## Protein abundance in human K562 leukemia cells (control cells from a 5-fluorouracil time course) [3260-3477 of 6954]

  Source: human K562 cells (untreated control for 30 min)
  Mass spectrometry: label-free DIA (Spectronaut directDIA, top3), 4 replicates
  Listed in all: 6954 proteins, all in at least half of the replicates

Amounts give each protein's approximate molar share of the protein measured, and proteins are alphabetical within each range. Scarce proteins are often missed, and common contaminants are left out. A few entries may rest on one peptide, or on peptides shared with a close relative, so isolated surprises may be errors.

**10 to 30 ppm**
  AAMDC (Mth938 domain-containing protein)
  ABCB7 (Iron-sulfur clusters transporter ABCB7, mitochondrial)
  ABHD11 (sn-1-specific diacylglycerol lipase ABHD11)
  ACSF3 (Malonate--CoA ligase ACSF3, mitochondrial)
  ACSL4 (Long-chain-fatty-acid--CoA ligase 4)
  ADNP (Activity-dependent neuroprotector homeobox protein)
  ALG10 (Dol-P-Glc:Glc(2)Man(9)GlcNAc(2)-PP-Dol alpha-1,2-glucosyltransferase)
  AP3S1 (AP-3 complex subunit sigma-1)
  ARHGEF7 (Rho guanine nucleotide exchange factor 7)
  ARL6IP4 (ADP-ribosylation factor-like protein 6-interacting protein 4)
  ARLN (Sarcoplasmic/endoplasmic reticulum calcium ATPase regulator ARLN)
  ARMC8 (Armadillo repeat-containing protein 8)
  AVL9 (Late secretory pathway protein AVL9 homolog)
  BABAM1 (BRISC and BRCA1-A complex member 1)
  BCL2L1 (Bcl-2-like protein 1)
  BCR (Breakpoint cluster region protein)
  BDH2 (Dehydrogenase/reductase SDR family member 6)
  BOLA3 (BolA-like protein 3)
  BSDC1 (BSD domain-containing protein 1)
  CAVIN2 (Caveolae-associated protein 2)
  CC2D1A (Coiled-coil and C2 domain-containing protein 1A)
  CCDC134 (Coiled-coil domain-containing protein 134)
  CCNA2 (Cyclin-A2)
  CDC40 (Pre-mRNA-processing factor 17)
  CDK11A (Cyclin-dependent kinase 11A)
  CDK4 (Cyclin-dependent kinase 4)
  CELF2 (CUGBP Elav-like family member 2)
  CENPC (Centromere protein C)
  CENPK (Centromere protein K)
  CEP170 (Centrosomal protein of 170 kDa)
  CGGBP1 (CGG triplet repeat-binding protein 1)
  CHCHD5 (Coiled-coil-helix-coiled-coil-helix domain-containing protein 5)
  CHD7 (Chromodomain-helicase-DNA-binding protein 7)
  CHEK2 (Serine/threonine-protein kinase Chk2)
  CHUK (Inhibitor of nuclear factor kappa-B kinase subunit alpha)
  CIP2A (Protein CIP2A)
  CKMT1A (Creatine kinase U-type, mitochondrial)
  CLCN3 (H(+)/Cl(-) exchange transporter 3)
  CLP1 (Polyribonucleotide 5'-hydroxyl-kinase Clp1)
  CLPTM1 (Putative lipid scramblase CLPTM1)
  CMIP (C-Maf-inducing protein)
  COG4 (Conserved oligomeric Golgi complex subunit 4)
  COG5 (Conserved oligomeric Golgi complex subunit 5)
  COMMD10 (COMM domain-containing protein 10)
  COMMD9 (COMM domain-containing protein 9)
  CPSF4 (Cleavage and polyadenylation specificity factor subunit 4)
  CTSH (Pro-cathepsin H)
  CTU1 (Cytoplasmic tRNA 2-thiolation protein 1)
  CUL4A (Cullin-4A)
  DCTN5 (Dynactin subunit 5)
  DDX51 (ATP-dependent RNA helicase DDX51)
  DIDO1 (Death-inducer obliterator 1)
  DNMT3A (DNA (cytosine-5)-methyltransferase 3A)
  DOK3 (Docking protein 3)
  DPCD (Protein DPCD)
  DPH1 (2-(3-amino-3-carboxypropyl)histidine synthase subunit 1)
  DPP9 (Dipeptidyl peptidase 9)
  DSCC1 (Sister chromatid cohesion protein DCC1)
  EEFSEC (Selenocysteine-specific elongation factor)
  EMC10 (ER membrane protein complex subunit 10)
  ENDOD1 (Endonuclease domain-containing 1 protein)
  EXOC7 (Exocyst complex component 7)
  FAM162A (Protein FAM162A)
  FAM210A (Protein FAM210A)
  FASTKD1 (FAST kinase domain-containing protein 1, mitochondrial)
  FASTKD2 (FAST kinase domain-containing protein 2, mitochondrial)
  FBXO7 (F-box only protein 7)
  FLYWCH2 (FLYWCH family member 2)
  FN3KRP (Ketosamine-3-kinase)
  FNBP4 (Formin-binding protein 4)
  FXN (Frataxin, mitochondrial)
  GAA (Lysosomal alpha-glucosidase)
  GABRA6 (Gamma-aminobutyric acid receptor subunit alpha-6)
  GINS1 (DNA replication complex GINS protein PSF1)
  GNA11 (Guanine nucleotide-binding protein subunit alpha-11)
  GNPNAT1 (Glucosamine 6-phosphate N-acetyltransferase)
  GOSR1 (Golgi SNAP receptor complex member 1)
  GPD1L (Glycerol-3-phosphate dehydrogenase 1-like protein)
  GRPEL2 (GrpE protein homolog 2, mitochondrial)
  GSK3A (Glycogen synthase kinase-3 alpha)
  GSK3B (Glycogen synthase kinase-3 beta)
  GSKIP (GSK3B-interacting protein)
  GTF3C2 (General transcription factor 3C polypeptide 2)
  GTF3C3 (General transcription factor 3C polypeptide 3)
  GUK1 (Guanylate kinase)
  H2AC7 (Histone H2A type 1-D)
  HDAC3 (Histone deacetylase 3)
  HDHD3 (Haloacid dehalogenase-like hydrolase domain-containing protein 3)
  HEATR3 (HEAT repeat-containing protein 3)
  HEPH (Hephaestin)
  HLTF (Helicase-like transcription factor)
  HS2ST1 (Heparan sulfate 2-O-sulfotransferase 1)
  HSPA13 (Heat shock 70 kDa protein 13)
  IBA57 (Iron-sulfur cluster assembly factor IBA57, mitochondrial)
  IKBKB (Inhibitor of nuclear factor kappa-B kinase subunit beta)
  IRF2BPL (Probable E3 ubiquitin-protein ligase IRF2BPL)
  ITPRID2 (Protein ITPRID2)
  KATNB1 (Katanin p80 WD40 repeat-containing subunit B1)
  KDM2A (Lysine-specific demethylase 2A)
  KIF4A (Chromosome-associated kinesin KIF4A)
  KLHDC4 (Kelch domain-containing protein 4)
  LCLAT1 (Lysocardiolipin acyltransferase 1)
  LEO1 (RNA polymerase-associated protein LEO1)
  LRWD1 (Leucine-rich repeat and WD repeat-containing protein 1)
  LYSMD2 (LysM and putative peptidoglycan-binding domain-containing protein 2)
  MAD1L1 (Mitotic spindle assembly checkpoint protein MAD1)
  MAGEA9 (Melanoma-associated antigen 9)
  MAP1S (Microtubule-associated protein 1S)
  MAVS (Mitochondrial antiviral-signaling protein)
  MB21D2 (Nucleotidyltransferase MB21D2)
  MCAT (Malonyl-CoA-acyl carrier protein transacylase, mitochondrial)
  MEAK7 (MTOR-associated protein MEAK7)
  METTL3 (N(6)-adenosine-methyltransferase catalytic subunit METTL3)
  MFN2 (Mitofusin-2)
  MOB2 (MOB kinase activator 2)
  MRPL3 (Large ribosomal subunit protein uL3m)
  MRPL34 (Large ribosomal subunit protein bL34m)
  MRPL4 (Large ribosomal subunit protein uL4m)
  MRPS25 (Small ribosomal subunit protein mS25)
  MRPS9 (Small ribosomal subunit protein uS9m)
  NAGK (N-acetyl-D-glucosamine kinase)
  NCDN (Neurochondrin)
  NCKAP1 (Nck-associated protein 1)
  NCKIPSD (NCK-interacting protein with SH3 domain)
  NDUFA6 (NADH dehydrogenase [ubiquinone] 1 alpha subcomplex subunit 6)
  NEK5 (Serine/threonine-protein kinase Nek5)
  NEK9 (Serine/threonine-protein kinase Nek9)
  NIT2 (Omega-amidase NIT2)
  NMI (N-myc-interactor)
  NOL8 (Nucleolar protein 8)
  NOP9 (Nucleolar protein 9)
  NOSIP (Nitric oxide synthase-interacting protein)
  NUDT9 (ADP-ribose pyrophosphatase, mitochondrial)
  OGT (UDP-N-acetylglucosamine--peptide N-acetylglucosaminyltransferase 110 kDa subunit)
  OXNAD1 (Oxidoreductase NAD-binding domain-containing protein 1)
  PANK4 (4'-phosphopantetheine phosphatase)
  PBRM1 (Protein polybromo-1)
  PCCB (Propionyl-CoA carboxylase beta chain, mitochondrial)
  PCYOX1L (Prenylcysteine oxidase 1-like)
  PDCD4 (Programmed cell death protein 4)
  PEA15 (Astrocytic phosphoprotein PEA-15)
  PFKFB2 (6-phosphofructo-2-kinase/fructose-2,6-bisphosphatase 2)
  PIGBOS1 (Protein PIGBOS1)
  PINX1 (PIN2/TERF1-interacting telomerase inhibitor 1)
  PITPNA (Phosphatidylinositol transfer protein alpha isoform)
  POLR1B (DNA-directed RNA polymerase I subunit RPA2)
  POLR1G (DNA-directed RNA polymerase I subunit RPA34)
  PPM1A (Protein phosphatase 1A)
  PPP1R10 (Serine/threonine-protein phosphatase 1 regulatory subunit 10)
  PPP4R2 (Serine/threonine-protein phosphatase 4 regulatory subunit 2)
  PPP4R3B (Serine/threonine-protein phosphatase 4 regulatory subunit 3B)
  PRKAB1 (5'-AMP-activated protein kinase subunit beta-1)
  PRKCA (Protein kinase C alpha type)
  PRKCI (Protein kinase C iota type)
  PRORP (Mitochondrial ribonuclease P catalytic subunit)
  PUM1 (Pumilio homolog 1)
  PYCR3 (Pyrroline-5-carboxylate reductase 3)
  QPCTL (Glutaminyl-peptide cyclotransferase-like protein)
  QRICH1 (Transcriptional regulator QRICH1)
  RAB23 (Ras-related protein Rab-23)
  RAB3IL1 (Guanine nucleotide exchange factor for Rab-3A)
  RB1 (Retinoblastoma-associated protein)
  RBM15B (Putative RNA-binding protein 15B)
  RBM26 (RNA-binding protein 26)
  RBMXL1 (RNA binding motif protein, X-linked-like-1)
  REXO4 (RNA exonuclease 4)
  RMND5A (E3 ubiquitin-protein transferase RMND5A)
  RPS6KB2 (Ribosomal protein S6 kinase beta-2)
  RSL24D1 (Probable ribosome biogenesis protein RLP24)
  RWDD1 (RWD domain-containing protein 1)
  SATB2 (DNA-binding protein SATB2)
  SCAMP4 (Secretory carrier-associated membrane protein 4)
  SDHAF2 (Succinate dehydrogenase assembly factor 2, mitochondrial)
  SDHD (Succinate dehydrogenase [ubiquinone] cytochrome b small subunit, mitochondrial)
  SENP3 (Sentrin-specific protease 3)
  SHPK (Sedoheptulokinase)
  SIRT3 (NAD-dependent protein deacetylase sirtuin-3, mitochondrial)
  SLC25A25 (Mitochondrial adenyl nucleotide antiporter SLC25A25)
  SMIM1 (Small integral membrane protein 1)
  SMIM20 (Small integral membrane protein 20)
  SNTB2 (Beta-2-syntrophin)
  SPNS1 (Protein spinster homolog 1)
  SRA1 (Steroid receptor RNA activator 1)
  STAMBP (STAM-binding protein)
  STRN3 (Striatin-3)
  SUZ12 (Polycomb protein SUZ12)
  TACO1 (Translational activator of cytochrome c oxidase 1)
  TAPBP (Tapasin)
  TBK1 (Serine/threonine-protein kinase TBK1)
  TDP2 (Tyrosyl-DNA phosphodiesterase 2)
  TIMM17B (Mitochondrial import inner membrane translocase subunit Tim17-B)
  TIMM21 (Mitochondrial import inner membrane translocase subunit Tim21)
  TLE1/TLE2/TLE4 (Transducin-like enhancer protein 1)
  TP53RK (EKC/KEOPS complex subunit TP53RK)
  TPD52L1 (Tumor protein D53)
  TRIM65 (E3 ubiquitin-protein ligase TRIM65)
  TSR2 (Pre-rRNA-processing protein TSR2 homolog)
  TTI2 (TELO2-interacting protein 2)
  TUBGCP4 (Gamma-tubulin complex component 4)
  TWSG1 (Twisted gastrulation protein homolog 1)
  UBE2V2 (Ubiquitin-conjugating enzyme E2 variant 2)
  URB1 (Nucleolar pre-ribosomal-associated protein 1)
  USE1 (Vesicle transport protein USE1)
  USP4 (Ubiquitin carboxyl-terminal hydrolase 4)
  USP48 (Ubiquitin carboxyl-terminal hydrolase 48)
  UVRAG (UV radiation resistance-associated gene protein)
  VPS51 (Vacuolar protein sorting-associated protein 51 homolog)
  VPS52 (Vacuolar protein sorting-associated protein 52 homolog)
  VRK3 (Serine/threonine-protein kinase VRK3)
  WDR11 (WD repeat-containing protein 11)
  WDR26 (WD repeat-containing protein 26)
  WDR55 (WD repeat-containing protein 55)
  WDR70 (WD repeat-containing protein 70)
  WIPI2 (WD repeat domain phosphoinositide-interacting protein 2)
  ZMYND8 (MYND-type zinc finger-containing chromatin reader ZMYND8)
  ZNF318 (Zinc finger protein 318)
  ZNF512 (Zinc finger protein 512)
  ZNF608 (Zinc finger protein 608)